Polar metabolites in human MCF10A breast epithelial cells with a PIK3CA E545K knock-in versus wild type

PIK3CA encodes p110α, the catalytic subunit of class I PI3K. E545K is a hotspot mutation in the helical domain that makes the enzyme constitutively active and drives AKT–mTOR signalling. Isogenic MCF10A breast epithelial cells carrying E545K were compared with their wild-type counterparts using targeted HILIC LC-MS of about fifty polar metabolites.

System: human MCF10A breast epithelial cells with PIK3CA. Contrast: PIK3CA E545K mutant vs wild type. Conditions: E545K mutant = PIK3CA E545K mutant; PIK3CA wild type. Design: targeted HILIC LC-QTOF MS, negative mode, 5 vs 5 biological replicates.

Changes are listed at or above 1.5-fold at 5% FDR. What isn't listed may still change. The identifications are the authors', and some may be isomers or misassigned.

Of 43 compounds tested, 1 was higher and none lower in “E545K mutant” than in “PIK3CA wild type”.

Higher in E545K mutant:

| Metabolite | Fold | Replicates agreeing |
| --- | --- | --- |
| Proline | 1.9x | 5/5 |

In the targeted panel, proline rises in the E545K cells. The mutant and wild-type lines are separately derived clones, so small differences may partly reflect clonal variation.